**Oryza sativa Os01g0258700 – Zinc finger CCCH domain-containing protein 6 [Q5NAW2]**

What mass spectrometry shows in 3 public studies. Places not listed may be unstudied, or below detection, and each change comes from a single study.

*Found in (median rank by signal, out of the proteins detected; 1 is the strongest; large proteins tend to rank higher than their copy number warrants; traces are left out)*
anther [no. 600 of 1700 (1 study)]
leaf (Oryza sativa with Magnaporthe oryzae) [no. 1500 of 2300 (1 study)]
leaf [no. 3000 of 5200 (2 studies, 1900 to 4100)]